# CHLRE_12g500650v5 (RNB domain-containing protein) in Chlamydomonas reinhardtii

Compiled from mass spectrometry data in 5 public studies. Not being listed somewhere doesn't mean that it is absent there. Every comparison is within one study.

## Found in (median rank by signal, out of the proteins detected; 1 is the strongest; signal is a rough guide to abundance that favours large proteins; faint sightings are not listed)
cultured cells: rank 2300 of 6200 (4 studies, 1400 to 4000)

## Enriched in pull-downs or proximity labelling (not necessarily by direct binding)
anti-HA pull-downs of plastid ribosomes (uL5c-HA) from Chlamydomonas reinhardtii CC-1690 cells vs anti-HA pull-downs from Chlamydomonas reinhardtii CC-1690 cells without HA-tagged protein | uL5c-HA pull-down vs untagged control, both at 25 °C | quantified only in L5-HA 25C (n=3)
anti-HA pull-downs of plastid ribosomes (uL5c-HA) from Chlamydomonas reinhardtii CC-1690 cells vs anti-HA pull-downs from Chlamydomonas reinhardtii CC-1690 cells without HA-tagged protein | uL5c-HA pull-down vs untagged control, both after 180 min at 40 °C | quantified only in L5-HA 180 min heat (n=3)